Os09g0491772, Os09g0491772 protein in Oryza sativa

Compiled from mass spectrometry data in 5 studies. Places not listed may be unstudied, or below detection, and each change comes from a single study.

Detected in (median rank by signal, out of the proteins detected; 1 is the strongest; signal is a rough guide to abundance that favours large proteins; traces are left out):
- cultured cells — no. 180 of 1900 (1 study)
- leaf — no. 1300 of 7500 (3 studies, 1200 to 2600)
- seedling — no. 2500 of 4200 (1 study)

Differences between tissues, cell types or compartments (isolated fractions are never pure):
- Oryza sativa | seed vs leaf | 6.7× lower (n=3)